== Drosophila melanogaster Ncc69 (Sodium chloride cotransporter 69, isoform E) [M9PI37] ==

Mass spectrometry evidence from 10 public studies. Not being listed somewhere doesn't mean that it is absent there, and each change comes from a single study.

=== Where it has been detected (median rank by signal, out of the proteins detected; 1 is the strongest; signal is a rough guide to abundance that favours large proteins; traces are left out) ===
- head — no. 860 of 5300 (3 studies, 640 to 930)
- female reproductive tract — no. 520 of 1700 (1 study)
- prepupa — no. 1300 of 6900 (1 study)
- midgut — no. 1000 of 2400 (1 study)
- testis — no. 1700 of 5700 (1 study)
- male accessory gland — no. 1100 of 1600 (1 study)
- whole body — no. 2000 of 4900 (2 studies, 1900 to 2000)
- larva — no. 2200 of 5100 (2 studies, 1100 to 3300)

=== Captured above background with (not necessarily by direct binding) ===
- anti-GFP pull-downs from salivary glands of third instar Drosophila melanogaster larvae; MIM-Emerald pull-down vs yw control pull-down: 3.7x (n=4)